Human hepatocellular carcinoma versus paired adjacent non-tumour liver: protein changes (rows 1–363 of 2541)

Tumour tissue and adjacent non-tumour liver were resected from the same patients with hepatocellular carcinoma, mostly early-stage (BCLC 0 and A) and largely hepatitis B–related. Whole-tissue extracts were compared by label-free mass spectrometry. Hepatocellular carcinoma arises from hepatocytes and often loses specialised liver metabolic functions as it becomes more proliferative.

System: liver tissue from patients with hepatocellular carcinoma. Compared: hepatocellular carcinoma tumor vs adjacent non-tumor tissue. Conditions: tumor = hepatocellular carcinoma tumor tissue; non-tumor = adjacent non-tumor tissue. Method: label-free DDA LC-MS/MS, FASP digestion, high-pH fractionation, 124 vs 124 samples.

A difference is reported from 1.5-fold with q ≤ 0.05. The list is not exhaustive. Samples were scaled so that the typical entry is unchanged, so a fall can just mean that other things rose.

Of 5883 proteins tested, 1549 were higher and 992 lower in “tumor” than in “non-tumor”.

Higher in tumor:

| gene | protein | fold change |
| --- | --- | --- |
| LAMB1 | Laminin subunit beta-1 | 13× |
| AKR1B10 | Aldo-keto reductase family 1 member B10 | 12× |
| MCM2 | DNA replication licensing factor MCM2 | 11× |
| PEG10 | Retrotransposon-derived protein PEG10 | 11× |
| ACSL4 | Long-chain-fatty-acid--CoA ligase 4 | 11× |
| GBA1 | Lysosomal acid glucosylceramidase | 10× |
| MCM7 | DNA replication licensing factor MCM7 | 9.7× |
| MCM4 | DNA replication licensing factor MCM4 | 9.5× |
| LAMC1 | Laminin subunit gamma-1 | 9.3× |
| VCAN | Versican core protein | 9.2× |
| MCM3 | DNA replication licensing factor MCM3 | 9.2× |
| NID1 | Nidogen-1 | 9× |
| IGF2BP3 | Insulin-like growth factor 2 mRNA-binding protein 3 | 8.9× |
| LAMA4 | Laminin subunit alpha-4 | 8.6× |
| PYCR2 | Pyrroline-5-carboxylate reductase 2 | 8.4× |
| MCM5 | DNA replication licensing factor MCM5 | 8.1× |
| CAP2 | Adenylyl cyclase-associated protein 2 | 8× |
| MCM6 | DNA replication licensing factor MCM6 | 7.6× |
| XPO5 | Exportin-5 | 7.5× |
| POSTN | Periostin | 7.5× |
| TFRC | Transferrin receptor protein 1 | 7.3× |
| RFC4 | Replication factor C subunit 4 | 7.2× |
| THBS2 | Thrombospondin-2 | 6.9× |
| ENAH | Protein enabled homolog | 6.8× |
| SCAMP3 | Secretory carrier-associated membrane protein 3 | 6.6× |
| MAGED2 | Melanoma-associated antigen D2 | 6.4× |
| DDX39A | ATP-dependent RNA helicase DDX39A | 6.4× |
| SMCHD1 | Structural maintenance of chromosomes flexible hinge domain-containing protein 1 | 6.4× |
| CDH13 | Cadherin-13 | 6.4× |
| RPRD2 | Regulation of nuclear pre-mRNA domain-containing protein 2 | 6.4× |
| CPD | Carboxypeptidase D | 6.3× |
| P4HA2 | Prolyl 4-hydroxylase subunit alpha-2 | 6.2× |
| NUDCD1 | NudC domain-containing protein 1 | 6.1× |
| LRRC1 | Leucine-rich repeat-containing protein 1 | 6.1× |
| TBCE | Tubulin-specific chaperone E | 5.9× |
| MSH6 | DNA mismatch repair protein Msh6 | 5.8× |
| KPNA2 | Importin subunit alpha-1 | 5.7× |
| THOC2 | THO complex subunit 2 | 5.7× |
| FEN1 | Flap endonuclease 1 | 5.6× |
| ITGA6 | Integrin alpha-6 | 5.6× |
| NES | Nestin | 5.6× |
| DDX21 | Nucleolar RNA helicase 2 | 5.5× |
| VWA1 | von Willebrand factor A domain-containing protein 1 | 5.5× |
| ERICH5 | Glutamate-rich protein 5 | 5.4× |
| TOP1 | DNA topoisomerase 1 | 5.4× |
| SDC2 | Syndecan-2 | 5.3× |
| RFC5 | Replication factor C subunit 5 | 5.3× |
| PXDN | Peroxidasin homolog | 5.1× |
| TRIM24 | Transcription intermediary factor 1-alpha | 5.1× |
| ATP1B3 | Sodium/potassium-transporting ATPase subunit beta-3 | 5× |
| JMJD6 | Bifunctional arginine demethylase and lysyl-hydroxylase JMJD6 | 5× |
| MSH2 | DNA mismatch repair protein Msh2 | 5× |
| SLC12A7 | Solute carrier family 12 member 7 | 4.9× |
| MROH1 | Maestro heat-like repeat-containing protein family member 1 | 4.9× |
| TIMP1 | Metalloproteinase inhibitor 1 | 4.9× |
| PLOD2 | Procollagen-lysine,2-oxoglutarate 5-dioxygenase 2 | 4.9× |
| PLVAP | Plasmalemma vesicle-associated protein | 4.9× |
| CTR9 | RNA polymerase-associated protein CTR9 homolog | 4.9× |
| SMARCC1 | SWI/SNF complex subunit SMARCC1 | 4.8× |
| PPWD1 | Peptidylprolyl isomerase domain and WD repeat-containing protein 1 | 4.8× |
| SQSTM1 | Sequestosome-1 | 4.7× |
| SPARC | SPARC | 4.6× |
| CYP7A1 | Cytochrome P450 7A1 | 4.6× |
| NFKB2 | Nuclear factor NF-kappa-B p100 subunit | 4.6× |
| PM20D2 | Xaa-Arg dipeptidase | 4.6× |
| ADNP | Activity-dependent neuroprotector homeobox protein | 4.5× |
| F13A1 | Coagulation factor XIII A chain | 4.5× |
| FADS2 | Acyl-CoA 6-desaturase | 4.4× |
| SSRP1 | FACT complex subunit SSRP1 | 4.4× |
| F5 | Coagulation factor V | 4.4× |
| ABCF2 | ATP-binding cassette sub-family F member 2 | 4.4× |
| BRIX1 | Ribosome biogenesis protein BRX1 homolog | 4.3× |
| PRPF6 | Pre-mRNA-processing factor 6 | 4.2× |
| CDC73 | Parafibromin | 4.2× |
| BCAT2 | Branched-chain-amino-acid aminotransferase, mitochondrial | 4.2× |
| BIRC6 | Dual E2 ubiquitin-conjugating enzyme/E3 ubiquitin-protein ligase BIRC6 | 4.2× |
| PIGR | Polymeric immunoglobulin receptor | 4.2× |
| NPM3 | Nucleoplasmin-3 | 4.1× |
| CDK11A | Cyclin-dependent kinase 11A | 4.1× |
| SUPT16H | FACT complex subunit SPT16 | 4.1× |
| SART1 | U4/U6.U5 tri-snRNP-associated protein 1 | 4.1× |
| USP39 | Ubiquitin carboxyl-terminal hydrolase 39 | 4.1× |
| H1-5 | Histone H1.5 | 4.1× |
| ARHGEF2 | Rho guanine nucleotide exchange factor 2 | 4.1× |
| RRP12 | RRP12-like protein | 4.1× |
| GPKOW | G-patch domain and KOW motifs-containing protein | 4× |
| GPX7 | Glutathione peroxidase 7 | 4× |
| CAPG | Macrophage-capping protein | 4× |
| ARHGEF11 | Rho guanine nucleotide exchange factor 11 | 4× |
| MCAM | Cell surface glycoprotein MUC18 | 4× |
| ACSS1 | Acetyl-coenzyme A synthetase 2-like, mitochondrial | 4× |
| IGF2BP2 | Insulin-like growth factor 2 mRNA-binding protein 2 | 3.9× |
| THOC1 | THO complex subunit 1 | 3.9× |
| TOMM34 | Mitochondrial import receptor subunit TOM34 | 3.9× |
| HNRNPLL | Heterogeneous nuclear ribonucleoprotein L-like | 3.9× |
| DCTPP1 | dCTP pyrophosphatase 1 | 3.9× |
| MYOF | Myoferlin | 3.9× |
| DUSP12 | Dual specificity protein phosphatase 12 | 3.9× |
| PRKCI | Protein kinase C iota type | 3.9× |
| DDX24 | ATP-dependent RNA helicase DDX24 | 3.9× |
| SUPT5H | Transcription elongation factor SPT5 | 3.8× |
| SYMPK | Symplekin | 3.8× |
| HKDC1 | Hexokinase HKDC1 | 3.8× |
| LIG3 | DNA ligase 3 | 3.8× |
| PHF3 | PHD finger protein 3 | 3.8× |
| LTBP2 | Latent-transforming growth factor beta-binding protein 2 | 3.8× |
| ANKHD1 | Ankyrin repeat and KH domain-containing protein 1 | 3.8× |
| INTS3 | Integrator complex subunit 3 | 3.8× |
| STMN1 | Stathmin | 3.8× |
| HSPA14 | Heat shock 70 kDa protein 14 | 3.8× |
| DNAJC9 | DnaJ homolog subfamily C member 9 | 3.8× |
| VIL1 | Villin-1 | 3.8× |
| NAT10 | RNA cytidine acetyltransferase | 3.8× |
| IRF2BP2 | Interferon regulatory factor 2-binding protein 2 | 3.7× |
| PHYHIPL | Phytanoyl-CoA hydroxylase-interacting protein-like | 3.7× |
| NEU1 | Sialidase-1 | 3.7× |
| XPNPEP2 | Xaa-Pro aminopeptidase 2 | 3.7× |
| WDR12 | Ribosome biogenesis protein WDR12 | 3.7× |
| THBS1 | Thrombospondin-1 | 3.7× |
| CPSF2 | Cleavage and polyadenylation specificity factor subunit 2 | 3.7× |
| NXF1 | Nuclear RNA export factor 1 | 3.7× |
| GBP2 | Guanylate-binding protein 2 | 3.7× |
| AAK1 | AP2-associated protein kinase 1 | 3.7× |
| MSTO1 | Protein misato homolog 1 | 3.7× |
| CAD | Multifunctional protein CAD | 3.7× |
| DTNA | Dystrobrevin alpha | 3.7× |
| RFC3 | Replication factor C subunit 3 | 3.7× |
| ANAPC1 | Anaphase-promoting complex subunit 1 | 3.7× |
| MRPL27 | Large ribosomal subunit protein bL27m | 3.6× |
| UBAP2L | Ubiquitin-associated protein 2-like | 3.6× |
| METTL13 | eEF1A lysine and N-terminal methyltransferase | 3.6× |
| DBN1 | Drebrin | 3.6× |
| DDX23 | Probable ATP-dependent RNA helicase DDX23 | 3.6× |
| THOC5 | THO complex subunit 5 | 3.6× |
| TBCD | Tubulin-specific chaperone D | 3.6× |
| GRWD1 | Glutamate-rich WD repeat-containing protein 1 | 3.6× |
| FN1 | Fibronectin | 3.6× |
| ATG9A | Autophagy-related protein 9A | 3.6× |
| TFIP11 | Tuftelin-interacting protein 11 | 3.6× |
| THOC6 | THO complex subunit 6 | 3.6× |
| FTSJ3 | pre-rRNA 2'-O-ribose RNA methyltransferase FTSJ3 | 3.6× |
| BAG3 | BAG family molecular chaperone regulator 3 | 3.6× |
| TCOF1 | Treacle protein | 3.6× |
| GLS | Glutaminase kidney isoform, mitochondrial | 3.6× |
| CHAMP1 | Chromosome alignment-maintaining phosphoprotein 1 | 3.6× |
| GPD2 | Glycerol-3-phosphate dehydrogenase, mitochondrial | 3.5× |
| PSME3 | Proteasome activator complex subunit 3 | 3.5× |
| FMOD | Fibromodulin | 3.5× |
| TACC1 | Transforming acidic coiled-coil-containing protein 1 | 3.5× |
| CLGN | Calmegin | 3.5× |
| XRCC1 | DNA repair protein XRCC1 | 3.5× |
| PAPSS1 | Bifunctional 3'-phosphoadenosine 5'-phosphosulfate synthase 1 | 3.5× |
| POLRMT | DNA-directed RNA polymerase, mitochondrial | 3.5× |
| SWAP70 | Switch-associated protein 70 | 3.5× |
| SUPT6H | Transcription elongation factor SPT6 | 3.4× |
| GNL3 | Guanine nucleotide-binding protein-like 3 | 3.4× |
| STAU2 | Double-stranded RNA-binding protein Staufen homolog 2 | 3.4× |
| BOLA2 | BolA-like protein 2 | 3.4× |
| CRNKL1 | Crooked neck-like protein 1 | 3.4× |
| PDS5A | Sister chromatid cohesion protein PDS5 homolog A | 3.4× |
| DNAJC2 | DnaJ homolog subfamily C member 2 | 3.4× |
| NUFIP2 | FMR1-interacting protein NUFIP2 | 3.4× |
| BAIAP2L1 | BAR/IMD domain-containing adapter protein 2-like 1 | 3.4× |
| PARP1 | Poly [ADP-ribose] polymerase 1 | 3.4× |
| GOLM1 | Golgi membrane protein 1 | 3.4× |
| NID2 | Nidogen-2 | 3.4× |
| DIDO1 | Death-inducer obliterator 1 | 3.4× |
| DHX30 | ATP-dependent RNA helicase DHX30 | 3.4× |
| RRS1 | Ribosome biogenesis regulatory protein homolog | 3.4× |
| WRNIP1 | ATPase WRNIP1 | 3.4× |
| GMPS | GMP synthase [glutamine-hydrolyzing] | 3.4× |
| KIF21A | Kinesin-like protein KIF21A | 3.4× |
| CSTF1 | Cleavage stimulation factor subunit 1 | 3.4× |
| UBE2Q1 | Ubiquitin-conjugating enzyme E2 Q1 | 3.4× |
| CWF19L1 | CWF19-like protein 1 | 3.4× |
| CHI3L1 | Chitinase-3-like protein 1 | 3.4× |
| GCC2 | GRIP and coiled-coil domain-containing protein 2 | 3.3× |
| RNASEH2B | Ribonuclease H2 subunit B | 3.3× |
| TRIM47 | E3 ubiquitin-protein ligase TRIM47 | 3.3× |
| PRRC2C | Protein PRRC2C | 3.3× |
| ARFGEF1 | Brefeldin A-inhibited guanine nucleotide-exchange protein 1 | 3.3× |

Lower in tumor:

| symbol | description | fold change |
| --- | --- | --- |
| CYP1A2 | Cytochrome P450 1A2 | 29× |
| UROC1 | Urocanate hydratase | 19× |
| TTC36 | Tetratricopeptide repeat protein 36 | 16× |
| ACSM3 | Acyl-coenzyme A synthetase ACSM3, mitochondrial | 15× |
| HSD17B13 | 17-beta-hydroxysteroid dehydrogenase 13 | 15× |
| FGGY | FGGY carbohydrate kinase domain-containing protein | 15× |
| ALDH8A1 | 2-aminomuconic semialdehyde dehydrogenase | 14× |
| TMPRSS6 | Transmembrane protease serine 6 | 14× |
| EHD3 | EH domain-containing protein 3 | 12× |
| UGT2B10 | UDP-glucuronosyltransferase 2B10 | 12× |
| AADAT | Kynurenine/alpha-aminoadipate aminotransferase, mitochondrial | 12× |
| GLYAT | Glycine N-acyltransferase | 12× |
| GYS2 | Glycogen [starch] synthase, liver | 12× |
| ASPDH | Aspartate dehydrogenase domain-containing protein | 11× |
| BCO2 | Carotenoid-cleaving dioxygenase, mitochondrial | 11× |
| PCK1 | Phosphoenolpyruvate carboxykinase, cytosolic [GTP] | 11× |
| CLEC4M | C-type lectin domain family 4 member M | 11× |
| CYP2B6 | Cytochrome P450 2B6 | 10× |
| GSTZ1 | Maleylacetoacetate isomerase | 10× |
| PBLD | Phenazine biosynthesis-like domain-containing protein | 10× |
| GNMT | Glycine N-methyltransferase | 10× |
| STEAP4 | Metalloreductase STEAP4 | 9.9× |
| GPT | Alanine aminotransferase 1 | 9.8× |
| ADH4 | All-trans-retinol dehydrogenase [NAD(+)] ADH4 | 9.8× |
| GLDC | Glycine dehydrogenase (decarboxylating), mitochondrial | 9.7× |
| CYP4A11 | Cytochrome P450 4A11 | 9.5× |
| GPD1 | Glycerol-3-phosphate dehydrogenase [NAD(+)], cytoplasmic | 9.5× |
| HOGA1 | 4-hydroxy-2-oxoglutarate aldolase, mitochondrial | 9.1× |
| KMO | Kynurenine 3-monooxygenase | 9.1× |
| AGL | Glycogen debranching enzyme | 9× |
| SLCO1B3 | Solute carrier organic anion transporter family member 1B3 | 9× |
| FTCD | Formimidoyltransferase-cyclodeaminase | 9× |
| SPTBN2 | Spectrin beta chain, non-erythrocytic 2 | 8.8× |
| GYG2 | Glycogenin-2 | 8.8× |
| RDH16 | Retinol dehydrogenase 16 | 8.7× |
| BHMT | Betaine--homocysteine S-methyltransferase 1 | 8.6× |
| CYP3A4 | Cytochrome P450 3A4 | 8.6× |
| ADH6 | Alcohol dehydrogenase 6 | 8.5× |
| BBOX1 | Gamma-butyrobetaine dioxygenase | 8.5× |
| CLEC4G | C-type lectin domain family 4 member G | 8.3× |
| MT1X | Metallothionein-1X | 8.3× |
| SULT1E1 | Sulfotransferase 1E1 | 8.2× |
| DAXX | Death domain-associated protein 6 | 8.2× |
| CTH | Cystathionine gamma-lyase | 8.2× |
| AOC3 | Amine oxidase [copper-containing] 3 | 8.1× |
| ADH1B | All-trans-retinol dehydrogenase [NAD(+)] ADH1B | 8.1× |
| UGT2B7 | UDP-glucuronosyltransferase 2B7 | 8× |
| ASS1 | Argininosuccinate synthase | 8× |
| PAH | Phenylalanine-4-hydroxylase | 8× |
| STAB2 | Stabilin-2 | 7.9× |
| CYP2C8 | Cytochrome P450 2C8 | 7.8× |
| SRD5A2 | 3-oxo-5-alpha-steroid 4-dehydrogenase 2 | 7.6× |
| ACACB | Acetyl-CoA carboxylase 2 | 7.5× |
| PHKG2 | Phosphorylase b kinase gamma catalytic chain, liver/testis isoform | 7.5× |
| TNXB | Tenascin-X | 7.4× |
| TKFC | Triokinase/FMN cyclase | 7.4× |
| LDHD | Probable D-lactate dehydrogenase, mitochondrial | 7.3× |
| ACADS | Short-chain specific acyl-CoA dehydrogenase, mitochondrial | 7.3× |
| ALDH1L1 | Cytosolic 10-formyltetrahydrofolate dehydrogenase | 7.2× |
| CYP2C9 | Cytochrome P450 2C9 | 7.2× |
| GLS2 | Glutaminase liver isoform, mitochondrial | 7.2× |
| PHYKPL | 5-phosphohydroxy-L-lysine phospho-lyase | 7.1× |
| CYP2A6 | Cytochrome P450 2A6 | 7.1× |
| PALM3 | Paralemmin-3 | 7.1× |
| CYP2E1 | Cytochrome P450 2E1 | 7× |
| ADH1A | Alcohol dehydrogenase 1A | 7× |
| ACMSD | 2-amino-3-carboxymuconate-6-semialdehyde decarboxylase | 7× |
| ACADL | Long-chain specific acyl-CoA dehydrogenase, mitochondrial | 6.9× |
| SLC22A1 | Solute carrier family 22 member 1 | 6.9× |
| HSD11B1 | 11-beta-hydroxysteroid dehydrogenase 1 | 6.9× |
| XDH | Xanthine dehydrogenase/oxidase | 6.8× |
| PHYHD1 | Phytanoyl-CoA dioxygenase domain-containing protein 1 | 6.8× |
| HAO2 | 2-Hydroxyacid oxidase 2 | 6.7× |
| HPD | 4-hydroxyphenylpyruvate dioxygenase | 6.6× |
| ADSS1 | Adenylosuccinate synthetase isozyme 1 | 6.6× |
| ECHDC2 | Enoyl-CoA hydratase domain-containing protein 2, mitochondrial | 6.6× |
| RMDN2 | Regulator of microtubule dynamics protein 2 | 6.6× |
| PHGDH | D-3-phosphoglycerate dehydrogenase | 6.5× |
| MRC1 | Macrophage mannose receptor 1 | 6.5× |
| CBS | Cystathionine beta-synthase | 6.4× |
| BHMT2 | S-methylmethionine--homocysteine S-methyltransferase BHMT2 | 6.4× |
| PFKFB1 | 6-phosphofructo-2-kinase/fructose-2,6-bisphosphatase 1 | 6.3× |
| FCGR2B | Low affinity immunoglobulin gamma Fc region receptor II-b | 6.3× |
| DDX52 | Probable ATP-dependent RNA helicase DDX52 | 6.2× |
| DMGDH | Dimethylglycine dehydrogenase, mitochondrial | 6.2× |
| UPB1 | Beta-ureidopropionase | 6.2× |
| BDH2 | Dehydrogenase/reductase SDR family member 6 | 6.2× |
| PHKB | Phosphorylase b kinase regulatory subunit beta | 6.1× |
| FTH1 | Ferritin heavy chain | 6.1× |
| STEAP3 | Metalloreductase STEAP3 | 6× |
| ATP11C | Phospholipid-transporting ATPase IG | 6× |
| SULT1B1 | Sulfotransferase 1B1 | 6× |
| AGXT2 | Alanine--glyoxylate aminotransferase 2, mitochondrial | 6× |
| AFMID | Kynurenine formamidase | 5.9× |
| HAAO | 3-hydroxyanthranilate 3,4-dioxygenase | 5.9× |
| MARCO | Macrophage receptor MARCO | 5.9× |
| IFIT2 | Interferon-induced protein with tetratricopeptide repeats 2 | 5.8× |
| SLC27A5 | Long-chain fatty acid transport protein 5 | 5.8× |
| GGT5 | Glutathione hydrolase 5 proenzyme | 5.7× |
| GCDH | Glutaryl-CoA dehydrogenase, mitochondrial | 5.7× |
| SULT1A1 | Sulfotransferase 1A1 | 5.7× |
| KNTC1 | Kinetochore-associated protein 1 | 5.7× |
| ACOT12 | Acetyl-coenzyme A thioesterase | 5.7× |
| FBP1 | Fructose-1,6-bisphosphatase 1 | 5.6× |
| TMEM82 | Transmembrane protein 82 | 5.6× |
| AASS | Alpha-aminoadipic semialdehyde synthase, mitochondrial | 5.6× |
| RGN | Regucalcin | 5.6× |
| AKR7A3 | Aldo-keto reductase family 7 member A3 | 5.5× |
| GCAT | 2-amino-3-ketobutyrate coenzyme A ligase, mitochondrial | 5.5× |
| SUOX | Sulfite oxidase, mitochondrial | 5.4× |
| FAHD2A | Oxaloacetate tautomerase FAHD2A, mitochondrial | 5.4× |
| ACY3 | N-acyl-aromatic-L-amino acid amidohydrolase (carboxylate-forming) | 5.4× |
| PYGL | Glycogen phosphorylase, liver form | 5.4× |
| ACSM5 | Acyl-coenzyme A synthetase ACSM5, mitochondrial | 5.3× |
| UGT1A4 | UDP-glucuronosyltransferase 1A4 | 5.3× |
| GLYATL1 | Glycine N-acyltransferase-like protein 1 | 5.3× |
| MSRA | Mitochondrial peptide methionine sulfoxide reductase | 5.3× |
| RIDA | 2-iminobutanoate/2-iminopropanoate deaminase | 5.3× |
| SIPA1L3 | Signal-induced proliferation-associated 1-like protein 3 | 5.2× |
| PHKA2 | Phosphorylase b kinase regulatory subunit alpha, liver isoform | 5.2× |
| SARDH | Sarcosine dehydrogenase, mitochondrial | 5.2× |
| TNS2 | Tensin-2 | 5.2× |
| ITGA9 | Integrin alpha-9 | 5.2× |
| PRODH2 | Hydroxyproline dehydrogenase | 5.2× |
| GSTA2 | Glutathione S-transferase A2 | 5.2× |
| KYNU | Kynureninase | 5.2× |
| GLCE | D-glucuronyl C5-epimerase | 5.2× |
| AOX1 | Aldehyde oxidase | 5.1× |
| ADHFE1 | Hydroxyacid-oxoacid transhydrogenase, mitochondrial | 5.1× |
| PCNT | Pericentrin | 5.1× |
| DCXR | L-xylulose reductase | 5.1× |
| AMDHD1 | Probable imidazolonepropionase | 5.1× |
| DAO | D-amino-acid oxidase | 5.1× |
| SDS | L-serine dehydratase/L-threonine deaminase | 5.1× |
| CTSF | Cathepsin F | 5× |
| PPP1R13L | RelA-associated inhibitor | 5× |
| PON3 | Serum paraoxonase/lactonase 3 | 5× |
| HK3 | Hexokinase-3 | 5× |
| RBP1 | Retinol-binding protein 1 | 5× |
| SLC19A3 | Thiamine transporter 2 | 4.9× |
| GRHPR | Glyoxylate reductase/hydroxypyruvate reductase | 4.9× |
| CCDC88C | Protein Daple | 4.9× |
| GDA | Guanine deaminase | 4.9× |
| OGDHL | 2-oxoglutarate dehydrogenase-like, mitochondrial | 4.9× |
| ALDH1B1 | Aldehyde dehydrogenase X, mitochondrial | 4.8× |
| STARD5 | StAR-related lipid transfer protein 5 | 4.8× |
| SPON1 | Spondin-1 | 4.8× |
| ETFDH | Electron transfer flavoprotein-ubiquinone oxidoreductase, mitochondrial | 4.8× |
| CA5A | Carbonic anhydrase 5A, mitochondrial | 4.8× |
| HSD17B8 | (3R)-3-hydroxyacyl-CoA dehydrogenase | 4.8× |
| EPHX2 | Bifunctional epoxide hydrolase 2 | 4.8× |
| ARSD | Arylsulfatase D | 4.7× |
| GSTM4 | Glutathione S-transferase Mu 4 | 4.7× |
| STAB1 | Stabilin-1 | 4.7× |
| ALDOB | Fructose-bisphosphate aldolase B | 4.7× |
| NUDT6 | Nucleoside diphosphate-linked moiety X motif 6 | 4.7× |
| ACAD11 | Acyl-CoA dehydrogenase family member 11 | 4.7× |
| SEC14L4 | SEC14-like protein 4 | 4.6× |
| UGP2 | UTP--glucose-1-phosphate uridylyltransferase | 4.6× |
| IDNK | Probable gluconokinase | 4.6× |
| SULT1A2 | Sulfotransferase 1A2 | 4.6× |
| HSD17B6 | 17-beta-hydroxysteroid dehydrogenase type 6 | 4.6× |
| PSAT1 | Phosphoserine aminotransferase | 4.5× |
| RAI14 | Ankycorbin | 4.5× |
| ACSM2A | Acyl-coenzyme A synthetase ACSM2A, mitochondrial | 4.5× |
| SAT2 | Thialysine N-epsilon-acetyltransferase | 4.5× |
| SLC4A1 | Band 3 anion transport protein | 4.5× |
| ACAA2 | 3-ketoacyl-CoA thiolase, mitochondrial | 4.5× |
| RAB11FIP1 | Rab11 family-interacting protein 1 | 4.5× |
| SEC14L2 | SEC14-like protein 2 | 4.5× |
| SHMT1 | Serine hydroxymethyltransferase, cytosolic | 4.4× |
| ACSL1 | Long-chain-fatty-acid--CoA ligase 1 | 4.4× |
| PDE2A | cGMP-dependent 3',5'-cyclic phosphodiesterase | 4.4× |
| PACSIN3 | Protein kinase C and casein kinase substrate in neurons protein 3 | 4.4× |
| CYP4F2 | Cytochrome P450 4F2 | 4.4× |
| MTHFD1 | C-1-tetrahydrofolate synthase, cytoplasmic | 4.4× |
| SELENOO | Protein adenylyltransferase SelO, mitochondrial | 4.4× |
| SLCO1B1 | Solute carrier organic anion transporter family member 1B1 | 4.4× |
| IYD | Iodotyrosine deiodinase 1 | 4.4× |
| EYA3 | Protein phosphatase EYA3 | 4.4× |
| FTL | Ferritin light chain | 4.4× |
| MBL2 | Mannose-binding protein C | 4.4× |

All six subunits of the MCM2–7 replicative helicase are higher in tumours, as are basement-membrane and stromal proteins (laminins, nidogen-1, versican, periostin) and established liver-cancer markers such as AKR1B10, PEG10 and IGF2BP3. Mature hepatocyte functions fall: cytochromes P450 1A2, 2B6 and 4A11, gluconeogenic PCK1, liver glycogen synthase GYS2 and glycine N-methyltransferase; so does the sinusoidal endothelial lectin CLEC4M. Tumours vary widely between patients, so not every tumour shows every change.